## HDHD2 (Haloacid dehalogenase-like hydrolase domain-containing protein 2), Homo sapiens (entries 1 to 219 of 659)

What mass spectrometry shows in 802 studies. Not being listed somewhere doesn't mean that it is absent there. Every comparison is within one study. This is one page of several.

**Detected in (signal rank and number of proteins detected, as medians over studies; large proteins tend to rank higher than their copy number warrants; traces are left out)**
Merkel cell carcinoma xenograft tumor (Homo sapiens with Mus musculus): no. 560 of 11000 (1 study)
articular chondrocytes: no. 620 of 7200 (1 study)
medulla oblongata: no. 410 of 2900 (1 study)
dentate gyrus: no. 550 of 4900 (1 study)
dorsolateral prefrontal cortex: no. 470 of 2800 (1 study)
amygdala: no. 420 of 1700 (1 study)
white matter: no. 510 of 2600 (5 studies, 430 to 620)
pancreatic neuroendocrine neoplasm: no. 920 of 7000 (1 study)
cultured adipocytes: no. 850 of 6000 (1 study)
occipital cortex: no. 690 of 3800 (1 study)
substantia nigra: no. 780 of 4800 (3 studies, 270 to 1100)
medulloblastoma tumor: no. 1100 of 8300 (1 study)
lung microvascular endothelial cells: no. 820 of 4600 (1 study)
LGG275 astrocytoma cells: no. 890 of 5300 (1 study)
choroid plexus organoids: no. 980 of 6300 (1 study)
B cells: no. 870 of 4900 (2 studies, 610 to 1100)
lens: no. 380 of 880 (2 studies, 320 to 440)
entorhinal cortex: no. 890 of 4800 (1 study)
right ventricle myocardium: no. 660 of 2600 (1 study)
frontal cortex: no. 780 of 3500 (6 studies, 280 to 1300)
naive T cells: no. 960 of 5400 (1 study)
memory T cells: no. 980 of 5500 (1 study)
platelets: no. 780 of 3500 (5 studies, 460 to 1300)
CA1 region of hippocampus: no. 970 of 5300 (1 study)
left ventricle myocardium: no. 690 of 2700 (1 study)
parietal cortex: no. 820 of 3700 (1 study)
cerebellum: no. 810 of 3500 (4 studies, 580 to 1400)
kidney tubulointerstitium: no. 1100 of 6800 (1 study)
left atrium: no. 1000 of 5300 (1 study)
gastric tumor tissue immune cells: no. 580 of 1600 (1 study)
adrenal medulla: no. 720 of 2400 (1 study)
brainstem: no. 940 of 4000 (1 study)
prostate cancer organoids: no. 1300 of 7100 (1 study)
hESC-derived organoids: no. 1300 of 7200 (1 study)
skin organoid epidermis: no. 1300 of 7100 (1 study)
AML cells: no. 1200 of 6000 (3 studies, 1200 to 1600)
medulloblastoma: no. 1400 of 7700 (2 studies, 1000 to 1700)
heart left ventricle: no. 1000 of 4300 (4 studies, 640 to 1700)
brain: no. 1100 of 4500 (4 studies, 860 to 1700)
high-grade glioma: no. 940 of 3500 (2 studies, 880 to 1000)
left ventricle: no. 1200 of 5000 (5 studies, 780 to 1500)
pluripotent stem cell-derived neurons: no. 1000 of 4100 (1 study)
COR-L24 cells: no. 1500 of 8500 (1 study)
blood neutrophils: no. 1000 of 4000 (6 studies, 500 to 1900)
blood: no. 770 of 2200 (2 studies, 600 to 950)
sputum: no. 840 of 2600 (1 study)
perirhinal cortex: no. 1200 of 4900 (1 study)
hippocampus: no. 1100 of 4100 (4 studies, 910 to 1400)
right atrium: no. 1200 of 5200 (2 studies)
cerebral cortex: no. 1300 of 5500 (4 studies, 940 to 1400)
premotor cortex: no. 1000 of 3700 (1 study)
colorectal cancer organoids: no. 1400 of 6400 (1 study)
CD34+ hematopoietic stem/progenitor cells: no. 1500 of 7000 (1 study)
bone marrow: no. 1100 of 3800 (2 studies, 1000 to 1200)
stem cell-derived islets: no. 1200 of 4700 (1 study)
mobilized peripheral blood CD34+ cells: no. 1600 of 8300 (1 study)
temporal lobe: no. 1100 of 3800 (1 study)
peripheral blood leukocytes: no. 1100 of 4100 (1 study)
drain fluid: no. 700 of 1500 (1 study)
olfactory bulb: no. 1000 of 3000 (2 studies, 800 to 1200)
thyroid gland: no. 1200 of 4100 (2 studies, 830 to 1500)
adipocytes: no. 1100 of 3700 (2 studies, 840 to 1400)
heart: no. 1000 of 3100 (4 studies, 980 to 1300)
prostate cancer cells: no. 1900 of 9600 (1 study)
cerebellar cortex: no. 740 of 1500 (1 study)
thymus: no. 1100 of 3100 (1 study)
hippocampal graft (Homo sapiens with Mus musculus): no. 1700 of 7600 (1 study)
conventional CD4+ T cells: no. 1100 of 3000 (1 study)
stratum corneum: no. 1200 of 3500 (1 study)
VCaP cells: no. 1600 of 6300 (2 studies, 1300 to 1800)
ReN-derived astrocytes: no. 950 of 2300 (1 study)
trigeminal ganglion: no. 940 of 2300 (1 study)
neutrophils: no. 1100 of 3100 (4 studies, 790 to 2000)
telencephalic organoids: no. 1500 of 5900 (1 study)
skeletal muscle: no. 940 of 2200 (15 studies, middle half 840 to 1200)
iPSC-derived cortical neurons: no. 1500 of 5500 (2 studies, 1300 to 1700)
meningioma: no. 950 of 2100 (1 study)
skin tumor: no. 1700 of 6500 (1 study)
intestinal epithelial cell monolayers: no. 1500 of 5500 (1 study)
retina: no. 1300 of 4100 (2 studies, 1300 to 1400)
thyroid: no. 980 of 2200 (1 study)
visceral adipose tissue: no. 840 of 1600 (1 study)
induced neurons: no. 1700 of 6400 (5 studies, 1200 to 4800)
paraganglioma: no. 1200 of 3500 (1 study)
seminal vesicle: no. 910 of 1800 (1 study)
lung: no. 1800 of 7300 (4 studies, 1300 to 2500)
leukemic stem/progenitor cells: no. 1900 of 7800 (1 study)
adrenal gland: no. 1700 of 6300 (3 studies, 1200 to 2100)
HMy2.C1R cells: no. 1900 of 7700 (1 study)
blood platelets: no. 1100 of 2600 (4 studies, 960 to 1500)
prostate: no. 1100 of 2500 (3 studies, 830 to 3000)
teratoma: no. 1200 of 3400 (1 study)
myocardium: no. 1100 of 2800 (1 study)
cerebrospinal fluid: no. 800 of 1400 (2 studies, 650 to 950)
ME-1 cells: no. 1600 of 5800 (1 study)
soleus muscle: no. 1500 of 4700 (2 studies, 1300 to 1600)
RS4;11 cells: no. 1700 of 5800 (1 study)
KARPAS-45 cells: no. 1300 of 3400 (1 study)
vertebra: no. 1700 of 5700 (1 study)
carotid atherosclerotic plaque: no. 1500 of 4400 (1 study)
ovary: no. 1300 of 3600 (2 studies, 1200 to 1500)
type 2 skeletal muscle fibers: no. 970 of 1900 (1 study)
iPSC-derived neurons: no. 1800 of 6900 (5 studies, 800 to 3200)
subcutaneous adipose tissue: no. 1600 of 4800 (2 studies, 570 to 2500)
middle temporal gyrus: no. 1300 of 3200 (1 study)
mural thrombus: no. 940 of 1700 (1 study)
cortical organoids: no. 1600 of 4900 (4 studies, 1300 to 2200)
tear fluid: no. 1300 of 3200 (2 studies, 1000 to 1500)
regulatory T cells: no. 1300 of 3100 (1 study)
prefrontal cortex: no. 930 of 1600 (3 studies, 240 to 1700)
brain organoids (Homo sapiens with Oropouche virus): no. 1700 of 5200 (1 study)
dermal interstitial fluid: no. 830 of 1300 (1 study)
primary hepatocytes: no. 1700 of 5400 (2 studies, 1500 to 1900)
interventricular septum: no. 1700 of 5400 (1 study)
gastric tumor stroma: no. 920 of 1500 (1 study)
iPSC-derived midbrain dopaminergic neurons: no. 1900 of 6800 (2 studies, 1500 to 2400)
Jurkat cells: no. 1900 of 6300 (16 studies, middle half 1600 to 3100)
stem cell-derived cardiomyocyte aggregates: no. 1500 of 4000 (1 study)
patient-derived tumoroids: no. 1900 of 6600 (1 study)
CD34+ bone marrow cells: no. 1500 of 4100 (1 study)
CD4+CCR6+ T cells: no. 1700 of 5000 (1 study)
CD3+ T cells: no. 1300 of 3100 (1 study)
kidney: no. 1500 of 3900 (5 studies, 1300 to 2200)
type 1 skeletal muscle fibers: no. 1000 of 1900 (1 study)
liver: no. 1700 of 4800 (16 studies, middle half 1500 to 2200)
appendix: no. 1100 of 2000 (1 study)
DAOY cells: no. 2000 of 7000 (1 study)
chronic lymphocytic leukemia cells: no. 1500 of 3800 (3 studies, 770 to 2300)
hepatocytes: no. 1500 of 4100 (7 studies, 1100 to 3200)
kidney cortex: no. 1700 of 4600 (2 studies, 1500 to 1800)
sensorimotor cortex: no. 1400 of 3200 (1 study)
exocrine pancreas parenchyma: no. 1200 of 2500 (1 study)
MV4-11 cells: no. 2000 of 6700 (5 studies, 1100 to 2300)
pheochromocytoma cells: no. 1500 of 3600 (1 study)
Ishikawa cells: no. 2100 of 6800 (1 study)
MDA-MB-415 cells: no. 1600 of 4000 (1 study)
colon mucosa: no. 1400 of 3100 (2 studies, 1200 to 1500)
sperm: no. 1600 of 4000 (5 studies, 760 to 2800)
motor cortex: no. 1400 of 3000 (1 study)
Purkinje cells: no. 1500 of 3400 (1 study)
surgical drain fluid: no. 1000 of 1700 (1 study)
glioblastoma: no. 1500 of 3600 (5 studies, 940 to 3300)
EOL-1 cells: no. 2000 of 5900 (1 study)
bile: no. 1200 of 2000 (2 studies, 1100 to 1200)
skeletal muscle fibers: no. 1300 of 2400 (3 studies, 980 to 1400)
H1299 cells: no. 2200 of 7500 (2 studies, 2100 to 2400)
iPSC-derived dopaminergic neurons: no. 2400 of 8800 (1 study)
cartilage chondrocytes: no. 1400 of 3100 (1 study)
iPSC-derived macrophages: no. 1900 of 5300 (3 studies, 1800 to 3300)
induced pluripotent stem cells: no. 2300 of 7700 (14 studies, middle half 2100 to 2500)
anterior lens capsule: no. 1900 of 5500 (1 study)
low-density neutrophils: no. 1500 of 3100 (1 study)
glioblastoma tumor: no. 1500 of 3100 (1 study)
tonsil: no. 1600 of 3600 (2 studies, 940 to 2300)
umbilical cord blood: no. 1200 of 2200 (1 study)
cardiac fibroblasts: no. 1700 of 3900 (1 study)
meninges: no. 1400 of 2800 (2 studies, 980 to 1800)
iPSC-derived microglia: no. 2200 of 6700 (2 studies, 2000 to 2400)
skull: no. 1900 of 5100 (1 study)
LNCaP cells: no. 2200 of 6300 (5 studies, 1400 to 5300)
ML-2 cells: no. 2100 of 5800 (1 study)
ALL-SIL cells: no. 1600 of 3300 (1 study)
temporal cortex: no. 1900 of 4800 (2 studies)
22Rv1 cells: no. 2000 of 5200 (5 studies, 1400 to 3900)
iPSC-derived cardiomyocytes: no. 2200 of 6200 (5 studies, 690 to 3400)
MM6 cells: no. 2100 of 5900 (1 study)
cortical neurons: no. 1300 of 2200 (1 study)
RPE1 cells: no. 1900 of 4600 (3 studies, 1500 to 3800)
peripheral blood mononuclear cells: no. 2200 of 6100 (4 studies, 1500 to 4200)
B-ALL cells: no. 1200 of 1800 (1 study)
pancreas: no. 2000 of 5400 (4 studies, 1700 to 3000)
HEK293T cells (Homo sapiens with Severe acute respiratory syndrome coronavirus 2): no. 2000 of 5200 (1 study)
iPSC-derived neuronal cells: no. 2400 of 7600 (1 study)
thrombus: no. 1400 of 2300 (1 study)
skeletal muscle myotubes: no. 1700 of 3600 (1 study)
MUTZ-3 cells: no. 1800 of 4200 (1 study)
OPM-2 cells: no. 2500 of 8100 (1 study)
CD8+ T cells: no. 1400 of 2600 (1 study)
MKL-1 cells (Homo sapiens with Merkel cell polyomavirus): no. 1800 of 3900 (1 study)
urinary bladder: no. 1900 of 4600 (1 study)
microglia: no. 2400 of 7200 (1 study)
peripheral blood leukemia cells: no. 2100 of 5600 (3 studies, 1500 to 2500)
organotypic epidermis: no. 2300 of 6700 (1 study)
GP2d cells: no. 2300 of 6200 (1 study)
neurons: no. 2200 of 5800 (1 study)
cardiac organoids: no. 2100 of 5200 (2 studies, 2000 to 2100)
Ramos cells: no. 2100 of 5500 (4 studies, 1700 to 3000)
cerebral organoids: no. 2200 of 6100 (7 studies, 280 to 3000)
pancreatic tumor: no. 2600 of 8200 (2 studies, 2000 to 3200)
AMO-1 cells: no. 1800 of 3900 (2 studies, 1800 to 1900)
SEM cells: no. 2600 of 8100 (1 study)
macrophages: no. 1700 of 3600 (2 studies, 1600 to 1900)
glioma stem cells: no. 2700 of 8500 (2 studies, 2000 to 3300)
double-positive cells: no. 2200 of 5800 (1 study)
IMR-32 cells: no. 1600 of 3200 (1 study)
KG-1a cells: no. 2300 of 6000 (1 study)
intestinal organoid monolayers (Homo sapiens with microbial community): no. 2300 of 6300 (1 study)
SET-2 cells: no. 2200 of 5900 (1 study)
OCI-AML3 cells: no. 1900 of 4100 (3 studies, 1500 to 2000)
iPSC-derived retinal pigment epithelium: no. 2600 of 7600 (1 study)
monocyte-derived macrophages: no. 2100 of 5000 (6 studies, 1700 to 2600)
LNCaP AI cells: no. 2400 of 6700 (1 study)
PL-21 cells: no. 2200 of 5700 (1 study)
H1792 cells: no. 1600 of 2900 (1 study)
neural progenitor cells: no. 2500 of 7300 (3 studies, 2200 to 3500)
iPSC-derived neural cells: no. 2700 of 8300 (1 study)
embryonic stem cells: no. 2700 of 8000 (4 studies, 2100 to 4900)
muscle-tendon tissue: no. 1600 of 3000 (1 study)
midbrain organoids: no. 2400 of 6300 (1 study)
WaGa cells (Homo sapiens with Merkel cell polyomavirus): no. 1900 of 4200 (1 study)
pancreatic stroma: no. 1400 of 2000 (1 study)
HepaRG cells: no. 1400 of 2200 (3 studies, 1200 to 1500)
THP-1 cells: no. 2300 of 6000 (11 studies, middle half 1900 to 2600)
skin: no. 1800 of 3600 (6 studies, 1100 to 2600)
SUP-T1 cells: no. 1700 of 3100 (1 study)
thoracic aorta: no. 2500 of 6800 (1 study)
epidermis of skin equivalent: no. 1800 of 3700 (1 study)
HCC1937 cells: no. 1900 of 4100 (1 study)
enteroids: no. 2400 of 6300 (1 study)